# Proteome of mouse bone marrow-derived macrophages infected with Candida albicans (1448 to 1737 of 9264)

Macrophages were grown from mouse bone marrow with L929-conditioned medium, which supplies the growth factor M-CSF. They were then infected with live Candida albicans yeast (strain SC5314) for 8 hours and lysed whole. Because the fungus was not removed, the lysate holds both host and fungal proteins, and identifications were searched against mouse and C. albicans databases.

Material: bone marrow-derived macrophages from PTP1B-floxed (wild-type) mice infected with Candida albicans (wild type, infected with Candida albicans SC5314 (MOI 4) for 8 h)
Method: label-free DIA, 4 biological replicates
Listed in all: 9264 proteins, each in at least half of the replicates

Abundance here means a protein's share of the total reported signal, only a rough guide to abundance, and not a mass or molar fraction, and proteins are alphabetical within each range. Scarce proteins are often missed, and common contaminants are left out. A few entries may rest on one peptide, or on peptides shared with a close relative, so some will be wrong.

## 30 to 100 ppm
Gene name	Protein	Matched species
Abcc1	Multidrug resistance-associated protein 1	Mus musculus
Acot9	Acyl-coenzyme A thioesterase 9, mitochondrial	Mus musculus
Acox3	Peroxisomal acyl-coenzyme A oxidase 3	Mus musculus
Acsl1	Long-chain-fatty-acid--CoA ligase 1	Mus musculus
Acta1	Actin, alpha skeletal muscle	Mus musculus
Adk	Adenosine kinase	Mus musculus
Adsl	Adenylosuccinate lyase	Mus musculus
Agps	Alkyldihydroxyacetonephosphate synthase, peroxisomal	Mus musculus
Akr1b10	G5Aldo-keto reductase family 1, member B10 (aldose reductase)	Mus musculus
Akr1b8	Aldose reductase-related protein 2	Mus musculus
Akr1c13	Aldo-keto reductase family 1 member C13	Mus musculus
Aldh3b1	Aldehyde dehydrogenase family 3 member B1	Mus musculus
ALI1	NADH dehydrogenase [ubiquinone] iron-sulfur protein 3, mitochondrial	Candida albicans
ALO1	D-arabinono-1,4-lactone oxidase	Candida albicans
Alyref	THO complex subunit 4	Mus musculus
AMS1	Alpha-mannosidase	Candida albicans
Ap3m1	AP-3 complex subunit mu-1	Mus musculus
Apeh	Acylamino-acid-releasing enzyme	Mus musculus
ARO2	Chorismate synthase	Candida albicans
Arrb1	Beta-arrestin-1	Mus musculus
Arrb2	Beta-arrestin-2	Mus musculus
Atp13a1	Endoplasmic reticulum transmembrane helix translocase	Mus musculus
ATP20	F1F0 ATP synthase subunit g	Candida albicans
Atp5f1d	ATP synthase F(1) complex subunit delta, mitochondrial	Mus musculus
Atp6ap1	V-type proton ATPase subunit S1	Mus musculus
BAT22	Branched-chain-amino-acid aminotransferase	Candida albicans
Brox	BRO1 domain-containing protein BROX	Mus musculus
Btk	Tyrosine-protein kinase BTK	Mus musculus
C1qc	Complement C1q subcomponent subunit C	Mus musculus
C3	Complement C3	Mus musculus
Cab39	Calcium-binding protein 39	Mus musculus
CBF5	H/ACA ribonucleoprotein complex subunit CBF5	Candida albicans
Cbl	E3 ubiquitin-protein ligase CBL	Mus musculus
Cbr3	Carbonyl reductase [NADPH] 3	Mus musculus
CCT5	T-complex protein 1 subunit epsilon	Candida albicans
CCT7	T-complex protein 1 subunit eta	Candida albicans
CCT8	CCT-theta	Candida albicans
Cd9	CD9 antigen	Mus musculus
CDC12	Septin	Candida albicans
Cdv3	Protein CDV3	Mus musculus
Cers2	Ceramide synthase 2	Mus musculus
Chordc1	Cysteine and histidine-rich domain-containing protein 1	Mus musculus
Ckap4	Cytoskeleton-associated protein 4	Mus musculus
Clint1	Clathrin interactor 1	Mus musculus
Clip1	CAP-Gly domain-containing linker protein 1	Mus musculus
CLU1	Clustered mitochondria protein homolog	Candida albicans
Cnot1	CCR4-NOT transcription complex subunit 1	Mus musculus
Cnpy2	Protein canopy homolog 2	Mus musculus
Comt	Catechol O-methyltransferase	Mus musculus
Cope	Coatomer subunit epsilon	Mus musculus
Cops4	COP9 signalosome complex subunit 4	Mus musculus
COX1	Cytochrome c oxidase subunit 1	Candida albicans
CPR6	Peptidyl-prolyl cis-trans isomerase D	Candida albicans
CRC1	Carnitine:acyl carnitine antiporter	Candida albicans
Csrp1	Cysteine and glycine-rich protein 1	Mus musculus
Ctps2	CTP synthase 2	Mus musculus
Cyba	Cytochrome b-245 light chain	Mus musculus
CYS4	Cystathionine beta-synthase	Candida albicans
DBP5	ATP-dependent RNA helicase DBP5	Candida albicans
Ddt	D-dopachrome decarboxylase	Mus musculus
Ddx19a	ATP-dependent RNA helicase DDX19A	Mus musculus
Dek	Protein DEK	Mus musculus
Dnaja1	DnaJ homolog subfamily A member 1	Mus musculus
ECE1	Extent of cell elongation protein 1	Candida albicans
ECM4	Omega-class glutathione transferase	Candida albicans
Eif3g	Eukaryotic translation initiation factor 3 subunit G	Mus musculus
Eif3j1	Eukaryotic translation initiation factor 3 subunit J-A	Mus musculus
Eif5	Eukaryotic translation initiation factor 5	Mus musculus
Emc1	ER membrane protein complex subunit 1	Mus musculus
Eppk1	Epiplakin	Mus musculus
ERG11	Lanosterol 14-alpha demethylase	Candida albicans
ERG6	Sterol 24-C-methyltransferase	Candida albicans
Erlin2	Erlin-2	Mus musculus
Fhl3	Four and a half LIM domains protein 3	Mus musculus
Flnc	Filamin-C	Mus musculus
FTR1	High-affinity iron permease	Candida albicans
Gak	Cyclin-G-associated kinase	Mus musculus
Galk2	N-acetylgalactosamine kinase	Mus musculus
Gclm	Glutamate--cysteine ligase regulatory subunit	Mus musculus
GCV1	Aminomethyltransferase	Candida albicans
GDI1	Rab GDP dissociation inhibitor	Candida albicans
Gfpt1	Glutamine--fructose-6-phosphate aminotransferase [isomerizing] 1	Mus musculus
Gla	Alpha-galactosidase A	Mus musculus
GLC7	Serine/threonine-protein phosphatase	Candida albicans
GLN4	glutamine--tRNA ligase	Candida albicans
Glrx3	Glutaredoxin-3	Mus musculus
Gls	Glutaminase kidney isoform, mitochondrial	Mus musculus
Gm2a	Ganglioside GM2 activator	Mus musculus
Gmps	GMP synthase [glutamine-hydrolyzing]	Mus musculus
Gna13	Guanine nucleotide-binding protein subunit alpha-13	Mus musculus
Gnaq	Guanine nucleotide-binding protein G(q) subunit alpha	Mus musculus
Gnas	Guanine nucleotide-binding protein G(s) subunit alpha isoforms short	Mus musculus
Gpd2	Glycerol-3-phosphate dehydrogenase, mitochondrial	Mus musculus
Grk2	Beta-adrenergic receptor kinase 1	Mus musculus
GSY1	Glycogen [starch] synthase	Candida albicans
H3c2	Histone H3.2	Mus musculus
Hcfc1	Host cell factor 1	Mus musculus
Hck	Tyrosine-protein kinase HCK	Mus musculus
Hdgf	Hepatoma-derived growth factor	Mus musculus
Hmgcl	Hydroxymethylglutaryl-CoA lyase, mitochondrial	Mus musculus
Hmgcs1	Hydroxymethylglutaryl-CoA synthase, cytoplasmic	Mus musculus
Hnrnpa0	Heterogeneous nuclear ribonucleoprotein A0	Mus musculus
Hnrnph2	Heterogeneous nuclear ribonucleoprotein H2	Mus musculus
HOM2	Aspartate-semialdehyde dehydrogenase	Candida albicans
HSP12	Hsp12p	Candida albicans
Huwe1	E3 ubiquitin-protein ligase HUWE1	Mus musculus
Iah1	Isoamyl acetate-hydrolyzing esterase 1 homolog	Mus musculus
Ide	Insulin-degrading enzyme	Mus musculus
IDP1	Isocitrate dehydrogenase	Candida albicans
ILV2	Acetolactate synthase	Candida albicans
Impa1	Inositol monophosphatase 1	Mus musculus
Ipo9	Importin-9	Mus musculus
Iqgap3	B9IQ motif containing GTPase activating protein 3	Mus musculus
Itga6	Integrin alpha-6	Mus musculus
Itsn2	Intersectin-2	Mus musculus
Kif13b	A0A286Kinesin family member 13B	Mus musculus
Kpna3	Importin subunit alpha-4	Mus musculus
LEU42	2-isopropylmalate synthase	Candida albicans
Lgmn	Legumain	Mus musculus
Lilrb4a	Leukocyte immunoglobulin-like receptor subfamily B member 4A	Mus musculus
Lman1	Protein ERGIC-53	Mus musculus
Lonp1	Lon protease homolog, mitochondrial	Mus musculus
Lrrc25	Leucine-rich repeat-containing protein 25	Mus musculus
MAM33	Mam33p	Candida albicans
Map1s	Microtubule-associated protein 1S	Mus musculus
Marcksl1	MARCKS-related protein	Mus musculus
Mbnl1	Muscleblind-like protein 1	Mus musculus
Mcm2	DNA replication licensing factor MCM2	Mus musculus
Mcm4	DNA replication licensing factor MCM4	Mus musculus
Mcm7	DNA replication licensing factor MCM7	Mus musculus
MET15	Bifunctional cysteine synthase/O-acetylhomoserine aminocarboxypropyltransferase	Candida albicans
MIC60	MICOS complex subunit MIC60	Candida albicans
Mocos	Molybdenum cofactor sulfurase	Mus musculus
Mroh1	Maestro heat-like repeat-containing protein family member 1	Mus musculus
Mtap	S-methyl-5'-thioadenosine phosphorylase	Mus musculus
Mtmr6	Phosphatidylinositol-3,5-bisphosphate 3-phosphatase MTMR6	Mus musculus
MVD	Diphosphomevalonate decarboxylase	Candida albicans
Nagk	N-acetyl-D-glucosamine kinase	Mus musculus
Naxe	NAD(P)H-hydrate epimerase	Mus musculus
NDE1	NADH-ubiquinone reductase (H(+)-translocating)	Candida albicans
NDH51	NADH dehydrogenase [ubiquinone] flavoprotein 1, mitochondrial	Candida albicans
Ndufa9	NADH dehydrogenase [ubiquinone] 1 alpha subcomplex subunit 9, mitochondrial	Mus musculus
Ndufs2	NADH dehydrogenase [ubiquinone] iron-sulfur protein 2, mitochondrial	Mus musculus
Necap2	Adaptin ear-binding coat-associated protein 2	Mus musculus
Nisch	Nischarin	Mus musculus
Nomo1	BOS complex subunit NOMO1	Mus musculus
Nop56	Nucleolar protein 56	Mus musculus
Nrdc	Nardilysin	Mus musculus
Nrp2	Neuropilin-2	Mus musculus
Nt5c2	Cytosolic purine 5'-nucleotidase	Mus musculus
Nup155	Nuclear pore complex protein Nup155	Mus musculus
OLE1	Acyl-CoA desaturase	Candida albicans
orf19.10235	T-complex protein 1 subunit delta	Candida albicans
orf19.10521	Tricalbin-3	Candida albicans
orf19.10849	arginine--tRNA ligase	Candida albicans
orf19.11414	RRM domain-containing protein	Candida albicans
orf19.11840	AAA+ ATPase domain-containing protein	Candida albicans
orf19.11992	Eukaryotic translation initiation factor 3 subunit M	Candida albicans
orf19.13195	Dipeptidyl peptidase 3	Candida albicans
orf19.13860	Probable metalloprotease ARX1	Candida albicans
orf19.5597.1	Uncharacterized protein	Candida albicans
orf19.7328	Uncharacterized protein	Candida albicans
orf19.7731	Glutathione peroxidase	Candida albicans
orf19.7971	Glycosyl hydrolase family 63 C-terminal domain-containing protein	Candida albicans
orf19.9123	Uncharacterized protein	Candida albicans
orf19.9251	NAD(P)-binding domain-containing protein	Candida albicans
orf19.9358	Anaphase promoting complex subunit	Candida albicans
orf19.9840	BAR domain-containing protein	Candida albicans
OSM1	Fumarate reductase	Candida albicans
Pcca	Propionyl-CoA carboxylase alpha chain, mitochondrial	Mus musculus
Pcmt1	Protein-L-isoaspartate(D-aspartate) O-methyltransferase	Mus musculus
Pcyox1	Prenylcysteine oxidase 1	Mus musculus
Pdcd6	Programmed cell death protein 6	Mus musculus
Pfas	Phosphoribosylformylglycinamidine synthase	Mus musculus
Pgm2	Phosphopentomutase	Mus musculus
PHM7	Phm7p	Candida albicans
Pi4ka	Phosphatidylinositol 4-kinase alpha	Mus musculus
Pkn1	Serine/threonine-protein kinase N1	Mus musculus
Pla2g15	Lysosomal phospholipase A and acyltransferase	Mus musculus
Plpbp	Pyridoxal phosphate homeostasis protein	Mus musculus
PMI1	Mannose-6-phosphate isomerase	Candida albicans
Pon3	Serum paraoxonase/lactonase 3	Mus musculus
Ppa1	Inorganic pyrophosphatase	Mus musculus
Ppp1ca	Serine/threonine-protein phosphatase PP1-alpha catalytic subunit	Mus musculus
Ppp1r7	Protein phosphatase 1 regulatory subunit 7	Mus musculus
Ppp2r2a	Serine/threonine-protein phosphatase 2A 55 kDa regulatory subunit B alpha isoform	Mus musculus
Ppt1	Palmitoyl-protein thioesterase 1	Mus musculus
PR26	Proteasome regulatory particle base subunit	Candida albicans
PRD1	Metalloendopeptidase	Candida albicans
Prkcb	Protein kinase C beta type	Mus musculus
PSA2	mannose-1-phosphate guanylyltransferase	Candida albicans
Psmb7	Proteasome subunit beta type-7	Mus musculus
Psmd14	26S proteasome non-ATPase regulatory subunit 14	Mus musculus
Psmd5	26S proteasome non-ATPase regulatory subunit 5	Mus musculus
Psmd7	26S proteasome non-ATPase regulatory subunit 7	Mus musculus
Ptms	Parathymosin	Mus musculus
Ptpra	Receptor-type tyrosine-protein phosphatase alpha	Mus musculus
Rab3d	Ras-related protein Rab-3D	Mus musculus
Rab3il1	Guanine nucleotide exchange factor for Rab-3A	Mus musculus
Rab8a	Ras-related protein Rab-8A	Mus musculus
Rasa1	E9RAS p21 protein activator 1	Mus musculus
Rasa4	Ras GTPase-activating protein 4	Mus musculus
Rcc2	Protein RCC2	Mus musculus
Rgs10	Regulator of G-protein signaling 10	Mus musculus
RIM1	Single-stranded DNA-binding protein	Candida albicans
RIP1	Cytochrome b-c1 complex subunit Rieske, mitochondrial	Candida albicans
RLI1	Fe-S cluster-binding ribosome biosynthesis protein	Candida albicans
Rpl34	Large ribosomal subunit protein eL34	Mus musculus
RPL44	Large ribosomal subunit protein eL42	Candida albicans
Rufy1	RUN and FYVE domain-containing protein 1	Mus musculus
Ruvbl1	RuvB-like 1	Mus musculus
Ruvbl2	RuvB-like 2	Mus musculus
SAC6	Fimbrin	Candida albicans
Sae1	SUMO-activating enzyme subunit 1	Mus musculus
Scamp3	Secretory carrier-associated membrane protein 3	Mus musculus
Sdcbp	Syntenin-1	Mus musculus
SEC14	SEC14 cytosolic factor	Candida albicans
Sec22b	Vesicle-trafficking protein SEC22b	Mus musculus
SEC23	Protein transport protein SEC23	Candida albicans
Sec24b	Q80Sec24 related gene family, member B (S. cerevisiae)	Mus musculus
Sec24c	G3Sec24 related gene family, member C (S. cerevisiae)	Mus musculus
SEC26	Coatomer subunit beta	Candida albicans
SEC61	Protein transport protein SEC61 subunit alpha	Candida albicans
SER1	Phosphoserine aminotransferase	Candida albicans
Sfxn3	Sideroflexin-3	Mus musculus
Sh3glb1	Endophilin-B1	Mus musculus
Skap2	Src kinase-associated phosphoprotein 2	Mus musculus
Slc25a1	Tricarboxylate transport protein, mitochondrial	Mus musculus
Slfn5	Schlafen family member 5	Mus musculus
Smarca5	SWI/SNF-related matrix-associated actin-dependent regulator of chromatin subfamily A member 5	Mus musculus
Smc1a	Structural maintenance of chromosomes protein 1A	Mus musculus
Snrpb/Snrpn	Small nuclear ribonucleoprotein-associated protein B	Mus musculus
Snrpd2	Small nuclear ribonucleoprotein Sm D2	Mus musculus
Snu13	NHP2-like protein 1	Mus musculus
Snx12	Sorting nexin-12	Mus musculus
Snx8	Sorting nexin-8	Mus musculus
Snx9	Sorting nexin-9	Mus musculus
SOD1	Superoxide dismutase	Candida albicans
Sord	Sorbitol dehydrogenase	Mus musculus
Spcs2	Signal peptidase complex subunit 2	Mus musculus
SPE3	Spermidine synthase	Candida albicans
Srm	Spermidine synthase	Mus musculus
Srp72	F8Signal recognition particle subunit SRP72	Mus musculus
Srrm2	Serine/arginine repetitive matrix protein 2	Mus musculus
Srrt	Serrate RNA effector molecule homolog	Mus musculus
Srsf2	Serine/arginine-rich splicing factor 2	Mus musculus
Ssr1	Translocon-associated protein subunit alpha	Mus musculus
Stat6	Signal transducer and transcription activator 6	Mus musculus
Stk24	Serine/threonine-protein kinase 24	Mus musculus
Taok3	Serine/threonine-protein kinase TAO3	Mus musculus
Tbca	Tubulin-specific chaperone A	Mus musculus
Tbcd	Tubulin-specific chaperone D	Mus musculus
Tbxas1	Thromboxane-A synthase	Mus musculus
TIF3	Tif3p	Candida albicans
TIF34	Eukaryotic translation initiation factor 3 subunit I	Candida albicans
Tlr7	Toll-like receptor 7	Mus musculus
Tm9sf2	Transmembrane 9 superfamily member 2	Mus musculus
Tm9sf3	Transmembrane 9 superfamily member 3	Mus musculus
Tmed7	D3Transmembrane p24 trafficking protein 7	Mus musculus
Tmod3	Tropomodulin-3	Mus musculus
Tmx3	Protein disulfide-isomerase TMX3	Mus musculus
Tnfaip8	Tumor necrosis factor alpha-induced protein 8	Mus musculus
Top1	DNA topoisomerase 1	Mus musculus
Tpd52l2	Tumor protein D54	Mus musculus
TRA1	Histone acetyltransferase	Candida albicans
Tra2b	Transformer-2 protein homolog beta	Mus musculus
Tsn	Translin	Mus musculus
Tuba4a	Tubulin alpha-4A chain	Mus musculus
Tubb4a	Tubulin beta-4A chain	Mus musculus
Uba2	SUMO-activating enzyme subunit 2	Mus musculus
Uba6	Ubiquitin-like modifier-activating enzyme 6	Mus musculus
Ube2i	SUMO-conjugating enzyme UBC9	Mus musculus
Ube2k	Ubiquitin-conjugating enzyme E2 K	Mus musculus
Ube2m	NEDD8-conjugating enzyme Ubc12	Mus musculus
Unc93b1	Protein unc-93 homolog B1	Mus musculus
Usp4	Ubiquitin carboxyl-terminal hydrolase 4	Mus musculus
Vasp	Vasodilator-stimulated phosphoprotein	Mus musculus
VMA13	V-type proton ATPase subunit H	Candida albicans
VPS1	Dynamin-like GTPase	Candida albicans
Vps16	Vacuolar protein sorting-associated protein 16 homolog	Mus musculus
Vps18	Vacuolar protein sorting-associated protein 18 homolog	Mus musculus
Vps39	Vam6/Vps39-like protein	Mus musculus
Washc2	WASH complex subunit 2	Mus musculus
Washc4	WASH complex subunit 4	Mus musculus
Wdr81	WD repeat-containing protein 81	Mus musculus
Wdr91	WD repeat-containing protein 91	Mus musculus
Wnk1	Serine/threonine-protein kinase WNK1	Mus musculus
YHM1	Mitochondrial thiamine pyrophosphate carrier 1	Candida albicans
Ykt6	Synaptobrevin homolog YKT6	Mus musculus
YRB1	Ran GTPase-binding protein	Candida albicans